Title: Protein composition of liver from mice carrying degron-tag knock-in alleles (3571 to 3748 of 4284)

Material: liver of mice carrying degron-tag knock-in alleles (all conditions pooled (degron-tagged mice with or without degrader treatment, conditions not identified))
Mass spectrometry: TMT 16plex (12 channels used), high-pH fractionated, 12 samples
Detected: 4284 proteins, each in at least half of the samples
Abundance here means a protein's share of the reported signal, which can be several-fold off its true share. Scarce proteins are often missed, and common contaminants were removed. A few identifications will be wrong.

{"Gene name": "Mrpl48", "Description": "Large ribosomal subunit protein mL48", "Share (ppm)": 13}
{"Gene name": "Ifi204/Ifi211", "Description": "Interferon-activable protein 204", "Share (ppm)": 13}
{"Gene name": "Usp16", "Description": "Ubiquitin carboxyl-terminal hydrolase 16", "Share (ppm)": 13}
{"Gene name": "Xab2", "Description": "Pre-mRNA-splicing factor SYF1", "Share (ppm)": 13}
{"Gene name": "Mapk9/Mapk10/Mapk8", "Description": "Mitogen-activated protein kinase 9", "Share (ppm)": 13}
{"Gene name": "Gbp9", "Description": "Guanylate-binding protein 9", "Share (ppm)": 13}
{"Gene name": "Znf207", "Description": "BUB3-interacting and GLEBS motif-containing protein ZNF207", "Share (ppm)": 13}
{"Gene name": "Thumpd1", "Description": "THUMP domain-containing protein 1", "Share (ppm)": 13}
{"Gene name": "Rdh13", "Description": "Retinol dehydrogenase 13", "Share (ppm)": 13}
{"Gene name": "Il1rap", "Description": "Interleukin-1 receptor accessory protein", "Share (ppm)": 13}
{"Gene name": "Arhgap5", "Description": "Rho GTPase-activating protein 5", "Share (ppm)": 13}
{"Gene name": "Nup85", "Description": "Nuclear pore complex protein Nup85", "Share (ppm)": 13}
{"Gene name": "Fbxo22", "Description": "F-box only protein 22", "Share (ppm)": 13}
{"Gene name": "Serpinb1a", "Description": "Leukocyte elastase inhibitor A", "Share (ppm)": 13}
{"Gene name": "Rfk", "Description": "Riboflavin kinase", "Share (ppm)": 13}
{"Gene name": "Pus7", "Description": "Pseudouridylate synthase 7 homolog", "Share (ppm)": 13}
{"Gene name": "Rbm26", "Description": "RNA-binding protein 26", "Share (ppm)": 12}
{"Gene name": "Pip4k2b/Pip4k2a", "Description": "Phosphatidylinositol 5-phosphate 4-kinase type-2 beta", "Share (ppm)": 12}
{"Gene name": "Ube2j2", "Description": "Ubiquitin-conjugating enzyme E2 J2", "Share (ppm)": 12}
{"Gene name": "Atp6v0a2", "Description": "V-type proton ATPase 116 kDa subunit a 2", "Share (ppm)": 12}
{"Gene name": "Rsf1", "Description": "Remodeling and spacing factor 1", "Share (ppm)": 12}
{"Gene name": "Aak1", "Description": "AP2-associated protein kinase 1", "Share (ppm)": 12}
{"Gene name": "Map2", "Description": "Microtubule-associated protein 2", "Share (ppm)": 12}
{"Gene name": "Ehd4", "Description": "EH domain-containing protein 4", "Share (ppm)": 12}
{"Gene name": "Cdc123", "Description": "Translation initiation factor eIF2 assembly protein", "Share (ppm)": 12}
{"Gene name": "Arhgap12", "Description": "Rho GTPase-activating protein 12", "Share (ppm)": 12}
{"Gene name": "Pex39", "Description": "Peroxisomal biogenesis factor 39", "Share (ppm)": 12}
{"Gene name": "Sart3", "Description": "Spliceosome associated factor 3, U4/U6 recycling protein", "Share (ppm)": 12}
{"Gene name": "Mst1", "Description": "Hepatocyte growth factor-like protein", "Share (ppm)": 12}
{"Gene name": "Atf7/Atf2", "Description": "Cyclic AMP-dependent transcription factor ATF-7", "Share (ppm)": 12}
{"Gene name": "Vps45", "Description": "Vacuolar protein sorting-associated protein 45", "Share (ppm)": 12}
{"Gene name": "H2-T23/H2-T3", "Description": "H-2 class I histocompatibility antigen, D-37 alpha chain", "Share (ppm)": 12}
{"Gene name": "Camk2d", "Description": "Calcium/calmodulin-dependent protein kinase type II subunit delta", "Share (ppm)": 12}
{"Gene name": "Mrpl43", "Description": "Large ribosomal subunit protein mL43", "Share (ppm)": 12}
{"Gene name": "Gipc1", "Description": "PDZ domain-containing protein GIPC1", "Share (ppm)": 12}
{"Gene name": "Itch", "Description": "E3 ubiquitin-protein ligase Itchy", "Share (ppm)": 12}
{"Gene name": "Gm12250", "Description": "Interferon-gamma-inducible GTPase 10", "Share (ppm)": 12}
{"Gene name": "Lamtor2", "Description": "Ragulator complex protein LAMTOR2", "Share (ppm)": 12}
{"Gene name": "Fbln1", "Description": "Fibulin-1", "Share (ppm)": 12}
{"Gene name": "Hddc3", "Description": "Guanosine-3',5'-bis(diphosphate) 3'-pyrophosphohydrolase MESH1", "Share (ppm)": 12}
{"Gene name": "Rpa1", "Description": "Replication protein A 70 kDa DNA-binding subunit", "Share (ppm)": 12}
{"Gene name": "Retreg2", "Description": "Reticulophagy regulator 2", "Share (ppm)": 12}
{"Gene name": "Rab3gap1", "Description": "Rab3 GTPase-activating protein catalytic subunit", "Share (ppm)": 12}
{"Gene name": "Vma22", "Description": "Vacuolar ATPase assembly protein VMA22", "Share (ppm)": 12}
{"Gene name": "Mrpl34", "Description": "Large ribosomal subunit protein bL34m", "Share (ppm)": 12}
{"Gene name": "Man2b2", "Description": "Epididymis-specific alpha-mannosidase", "Share (ppm)": 12}
{"Gene name": "F11", "Description": "Coagulation factor XI", "Share (ppm)": 12}
{"Gene name": "Mapkapk2", "Description": "MAP kinase-activated protein kinase 2", "Share (ppm)": 12}
{"Gene name": "Ndufb1", "Description": "NADH dehydrogenase [ubiquinone] 1 beta subcomplex subunit 1", "Share (ppm)": 12}
{"Gene name": "Tmtc3", "Description": "Protein O-mannosyl-transferase TMTC3", "Share (ppm)": 12}
{"Gene name": "Bnip3", "Description": "BCL2/adenovirus E1B 19 kDa protein-interacting protein 3", "Share (ppm)": 12}
{"Gene name": "Rnf20", "Description": "E3 ubiquitin-protein ligase BRE1A", "Share (ppm)": 12}
{"Gene name": "Ctnnbl1", "Description": "Beta-catenin-like protein 1", "Share (ppm)": 12}
{"Gene name": "Ubac2", "Description": "Ubiquitin-associated domain-containing protein 2", "Share (ppm)": 12}
{"Gene name": "Ibtk", "Description": "Inhibitor of Bruton tyrosine kinase", "Share (ppm)": 12}
{"Gene name": "Nfic", "Description": "Nuclear factor 1 C-type", "Share (ppm)": 12}
{"Gene name": "Wdr33", "Description": "pre-mRNA 3' end processing protein WDR33", "Share (ppm)": 12}
{"Gene name": "Letmd1", "Description": "LETM1 domain-containing protein 1", "Share (ppm)": 12}
{"Gene name": "Ghdc", "Description": "GH3 domain-containing protein", "Share (ppm)": 12}
{"Gene name": "Npc1", "Description": "NPC intracellular cholesterol transporter 1", "Share (ppm)": 12}
{"Gene name": "Alkbh3", "Description": "Alpha-ketoglutarate-dependent dioxygenase alkB homolog 3", "Share (ppm)": 12}
{"Gene name": "Timm10b", "Description": "Mitochondrial import inner membrane translocase subunit Tim10 B", "Share (ppm)": 12}
{"Gene name": "Arhgap17", "Description": "Rho GTPase-activating protein 17", "Share (ppm)": 12}
{"Gene name": "Polr2i", "Description": "DNA-directed RNA polymerase II subunit RPB9", "Share (ppm)": 12}
{"Gene name": "Slc29a1", "Description": "Equilibrative nucleoside transporter 1", "Share (ppm)": 12}
{"Gene name": "Rwdd1", "Description": "RWD domain-containing protein 1", "Share (ppm)": 12}
{"Gene name": "Znf512", "Description": "Zinc finger protein 512", "Share (ppm)": 12}
{"Gene name": "Ppic", "Description": "Peptidyl-prolyl cis-trans isomerase C", "Share (ppm)": 12}
{"Gene name": "Lcn2", "Description": "Neutrophil gelatinase-associated lipocalin", "Share (ppm)": 12}
{"Gene name": "Ipo9", "Description": "Importin-9", "Share (ppm)": 12}
{"Gene name": "Poglut1", "Description": "Protein O-glucosyltransferase 1", "Share (ppm)": 12}
{"Gene name": "Zranb2", "Description": "Zinc finger Ran-binding domain-containing protein 2", "Share (ppm)": 12}
{"Gene name": "Brat1", "Description": "Integrator complex assembly factor BRAT1", "Share (ppm)": 12}
{"Gene name": "Twf2", "Description": "Twinfilin-2", "Share (ppm)": 12}
{"Gene name": "Pecam1", "Description": "Platelet endothelial cell adhesion molecule", "Share (ppm)": 12}
{"Gene name": "Wdtc1", "Description": "WD and tetratricopeptide repeats protein 1", "Share (ppm)": 12}
{"Gene name": "Cnp", "Description": "2',3'-cyclic-nucleotide 3'-phosphodiesterase", "Share (ppm)": 12}
{"Gene name": "Nek9", "Description": "Serine/threonine-protein kinase Nek9", "Share (ppm)": 12}
{"Gene name": "Man1b1", "Description": "Endoplasmic reticulum mannosyl-oligosaccharide 1,2-alpha-mannosidase", "Share (ppm)": 12}
{"Gene name": "Eif1b", "Description": "Eukaryotic translation initiation factor 1b", "Share (ppm)": 12}
{"Gene name": "Bag5", "Description": "BAG family molecular chaperone regulator 5", "Share (ppm)": 11}
{"Gene name": "Tmprss6", "Description": "Transmembrane protease serine 6", "Share (ppm)": 11}
{"Gene name": "Lgals8", "Description": "Galectin-8", "Share (ppm)": 11}
{"Gene name": "Tdrkh", "Description": "Tudor and KH domain-containing protein", "Share (ppm)": 11}
{"Gene name": "Bin3", "Description": "Bridging integrator 3", "Share (ppm)": 11}
{"Gene name": "Stx18", "Description": "Syntaxin-18", "Share (ppm)": 11}
{"Gene name": "Prorp", "Description": "Mitochondrial ribonuclease P catalytic subunit", "Share (ppm)": 11}
{"Gene name": "Mapt", "Description": "Microtubule-associated protein tau", "Share (ppm)": 11}
{"Gene name": "Nudt4/Nudt11/Nudt10", "Description": "Diphosphoinositol polyphosphate phosphohydrolase 2", "Share (ppm)": 11}
{"Gene name": "Pum1", "Description": "Pumilio homolog 1", "Share (ppm)": 11}
{"Gene name": "Ntmt1", "Description": "N-terminal Xaa-Pro-Lys N-methyltransferase 1", "Share (ppm)": 11}
{"Gene name": "Akap9", "Description": "A-kinase anchor protein 9", "Share (ppm)": 11}
{"Gene name": "Fv4", "Description": "MLV-related proviral Env polyprotein", "Share (ppm)": 11}
{"Gene name": "Edc3", "Description": "Enhancer of mRNA-decapping protein 3", "Share (ppm)": 11}
{"Gene name": "Fnta", "Description": "Protein farnesyltransferase/geranylgeranyltransferase type-1 subunit alpha", "Share (ppm)": 11}
{"Gene name": "Heatr6", "Description": "HEAT repeat-containing protein 6", "Share (ppm)": 11}
{"Gene name": "Zw10", "Description": "Centromere/kinetochore protein zw10 homolog", "Share (ppm)": 11}
{"Gene name": "Zc3h4", "Description": "Zinc finger CCCH domain-containing protein 4", "Share (ppm)": 11}
{"Gene name": "Oard1", "Description": "ADP-ribose glycohydrolase OARD1", "Share (ppm)": 11}
{"Gene name": "Paip2", "Description": "Polyadenylate-binding protein-interacting protein 2", "Share (ppm)": 11}
{"Gene name": "Mindy3", "Description": "Ubiquitin carboxyl-terminal hydrolase MINDY-3", "Share (ppm)": 11}
{"Gene name": "Niban1", "Description": "Protein Niban 1", "Share (ppm)": 11}
{"Gene name": "C1qb", "Description": "Complement C1q subcomponent subunit B", "Share (ppm)": 11}
{"Gene name": "Trmt1l", "Description": "tRNA (guanine(27)-N(2))-dimethyltransferase", "Share (ppm)": 11}
{"Gene name": "Pafah1b3", "Description": "Platelet-activating factor acetylhydrolase IB subunit alpha1", "Share (ppm)": 11}
{"Gene name": "Bcar3", "Description": "Breast cancer anti-estrogen resistance protein 3 homolog", "Share (ppm)": 11}
{"Gene name": "Cdh5", "Description": "Cadherin-5", "Share (ppm)": 11}
{"Gene name": "Sidt2", "Description": "SID1 transmembrane family member 2", "Share (ppm)": 11}
{"Gene name": "Prkci", "Description": "Protein kinase C iota type", "Share (ppm)": 11}
{"Gene name": "Apof", "Description": "Apolipoprotein F", "Share (ppm)": 11}
{"Gene name": "Hexa", "Description": "Beta-hexosaminidase subunit alpha", "Share (ppm)": 11}
{"Gene name": "Herpud2", "Description": "Homocysteine-responsive endoplasmic reticulum-resident ubiquitin-like domain member 2 protein", "Share (ppm)": 11}
{"Gene name": "Mul1", "Description": "Mitochondrial ubiquitin ligase activator of NFKB 1", "Share (ppm)": 11}
{"Gene name": "Akap13", "Description": "A-kinase anchor protein 13", "Share (ppm)": 11}
{"Gene name": "Mboat7", "Description": "Membrane-bound acylglycerophosphatidylinositol O-acyltransferase MBOAT7", "Share (ppm)": 11}
{"Gene name": "Atp5if1", "Description": "ATPase inhibitor, mitochondrial", "Share (ppm)": 11}
{"Gene name": "Camsap3", "Description": "Calmodulin-regulated spectrin-associated protein 3", "Share (ppm)": 11}
{"Gene name": "Magi1", "Description": "Membrane-associated guanylate kinase, WW and PDZ domain-containing protein 1", "Share (ppm)": 11}
{"Gene name": "Yipf5", "Description": "Protein YIPF5", "Share (ppm)": 11}
{"Gene name": "Irf6", "Description": "Interferon regulatory factor 6", "Share (ppm)": 11}
{"Gene name": "Sdr39u1", "Description": "Epimerase family protein SDR39U1", "Share (ppm)": 11}
{"Gene name": "Tacc1/Tacc2", "Description": "Transforming acidic coiled-coil-containing protein 1", "Share (ppm)": 11}
{"Gene name": "Tram1", "Description": "Translocating chain-associated membrane protein 1", "Share (ppm)": 11}
{"Gene name": "Pelp1", "Description": "Proline-, glutamic acid- and leucine-rich protein 1", "Share (ppm)": 11}
{"Gene name": "Bnip1", "Description": "Vesicle transport protein SEC20", "Share (ppm)": 11}
{"Gene name": "Smarca2", "Description": "SWI/SNF-related matrix-associated actin-dependent regulator of chromatin subfamily A member 2", "Share (ppm)": 11}
{"Gene name": "Ube2v1", "Description": "Ubiquitin-conjugating enzyme E2 variant 1", "Share (ppm)": 11}
{"Gene name": "Ubac1", "Description": "Ubiquitin-associated domain-containing protein 1", "Share (ppm)": 11}
{"Gene name": "Zzef1", "Description": "Zinc finger ZZ-type and EF-hand domain-containing protein 1", "Share (ppm)": 11}
{"Gene name": "Ninj1", "Description": "Ninjurin-1", "Share (ppm)": 11}
{"Gene name": "C1s1/C1s2", "Description": "Complement C1s-1 subcomponent", "Share (ppm)": 10}
{"Gene name": "Zcchc8", "Description": "Zinc finger CCHC domain-containing protein 8", "Share (ppm)": 10}
{"Gene name": "Vwf", "Description": "von Willebrand factor", "Share (ppm)": 10}
{"Gene name": "Rbpms", "Description": "RNA-binding protein with multiple splicing", "Share (ppm)": 10}
{"Gene name": "Igfbp4", "Description": "Insulin-like growth factor-binding protein 4", "Share (ppm)": 10}
{"Gene name": "Ermp1", "Description": "Endoplasmic reticulum metallopeptidase 1", "Share (ppm)": 10}
{"Gene name": "Q80WR5", "Description": "UPF0688 protein C1orf174 homolog", "Share (ppm)": 10}
{"Gene name": "Lsm12", "Description": "Protein LSM12", "Share (ppm)": 10}
{"Gene name": "Adgrg3", "Description": "Adhesion G protein-coupled receptor G3", "Share (ppm)": 10}
{"Gene name": "Tex264", "Description": "Testis-expressed protein 264 homolog", "Share (ppm)": 10}
{"Gene name": "Tubb6", "Description": "Tubulin beta-6 chain", "Share (ppm)": 10}
{"Gene name": "Akt1s1", "Description": "Proline-rich AKT1 substrate 1", "Share (ppm)": 10}
{"Gene name": "Plpp3", "Description": "Phospholipid phosphatase 3", "Share (ppm)": 10}
{"Gene name": "Ctif", "Description": "CBP80/20-dependent translation initiation factor", "Share (ppm)": 10}
{"Gene name": "Errfi1", "Description": "ERBB receptor feedback inhibitor 1", "Share (ppm)": 10}
{"Gene name": "Xrn1", "Description": "5'-3' exoribonuclease 1", "Share (ppm)": 10}
{"Gene name": "Rnf121", "Description": "E3 ubiquitin ligase Rnf121", "Share (ppm)": 10}
{"Gene name": "Fgd6", "Description": "FYVE, RhoGEF and PH domain-containing protein 6", "Share (ppm)": 10}
{"Gene name": "Irak4", "Description": "Interleukin-1 receptor-associated kinase 4", "Share (ppm)": 10}
{"Gene name": "Necap2", "Description": "Adaptin ear-binding coat-associated protein 2", "Share (ppm)": 10}
{"Gene name": "Gm6871", "Description": "Zinc finger protein ZFP2", "Share (ppm)": 10}
{"Gene name": "Hax1", "Description": "HCLS1-associated protein X-1", "Share (ppm)": 10}
{"Gene name": "Prpf3", "Description": "U4/U6 small nuclear ribonucleoprotein Prp3", "Share (ppm)": 10}
{"Gene name": "Phka1", "Description": "Phosphorylase b kinase regulatory subunit alpha, skeletal muscle isoform", "Share (ppm)": 10}
{"Gene name": "Vps11", "Description": "Vacuolar protein sorting-associated protein 11 homolog", "Share (ppm)": 10}
{"Gene name": "Entpd8", "Description": "Ectonucleoside triphosphate diphosphohydrolase 8", "Share (ppm)": 10}
{"Gene name": "Zfyve16", "Description": "Zinc finger FYVE domain-containing protein 16", "Share (ppm)": 10}
{"Gene name": "Hook1", "Description": "Protein Hook homolog 1", "Share (ppm)": 10}
{"Gene name": "Traf6", "Description": "TNF receptor-associated factor 6", "Share (ppm)": 10}
{"Gene name": "Tefm", "Description": "Transcription elongation factor, mitochondrial", "Share (ppm)": 10}
{"Gene name": "Crnkl1", "Description": "Crooked neck-like protein 1", "Share (ppm)": 9.9}
{"Gene name": "Cmtm4", "Description": "CKLF-like MARVEL transmembrane domain-containing protein 4", "Share (ppm)": 9.9}
{"Gene name": "Ppie", "Description": "Peptidyl-prolyl cis-trans isomerase E", "Share (ppm)": 9.9}
{"Gene name": "Mpv17", "Description": "Mitochondrial inner membrane protein Mpv17", "Share (ppm)": 9.9}
{"Gene name": "Pspc1", "Description": "Paraspeckle component 1", "Share (ppm)": 9.9}
{"Gene name": "Stambp", "Description": "STAM-binding protein", "Share (ppm)": 9.9}
{"Gene name": "Nat10", "Description": "RNA cytidine acetyltransferase", "Share (ppm)": 9.8}
{"Gene name": "Rars2", "Description": "Probable arginine--tRNA ligase, mitochondrial", "Share (ppm)": 9.8}
{"Gene name": "Mrps33", "Description": "Small ribosomal subunit protein mS33", "Share (ppm)": 9.8}
{"Gene name": "Abcb8", "Description": "Mitochondrial potassium channel ATP-binding subunit", "Share (ppm)": 9.8}
{"Gene name": "Arl6ip1", "Description": "ADP-ribosylation factor-like protein 6-interacting protein 1", "Share (ppm)": 9.8}
{"Gene name": "Dnm3", "Description": "Dynamin-3", "Share (ppm)": 9.8}
{"Gene name": "Gsta2", "Description": "Glutathione S-transferase A2", "Share (ppm)": 9.8}
{"Gene name": "Cpsf7", "Description": "Cleavage and polyadenylation specificity factor subunit 7", "Share (ppm)": 9.8}
{"Gene name": "Bag4", "Description": "BAG family molecular chaperone regulator 4", "Share (ppm)": 9.8}
{"Gene name": "Nup54", "Description": "Nuclear pore complex protein Nup54", "Share (ppm)": 9.7}
{"Gene name": "Txndc9", "Description": "Thioredoxin domain-containing protein 9", "Share (ppm)": 9.7}
{"Gene name": "Itpr1", "Description": "Inositol 1,4,5-trisphosphate-gated calcium channel ITPR1", "Share (ppm)": 9.7}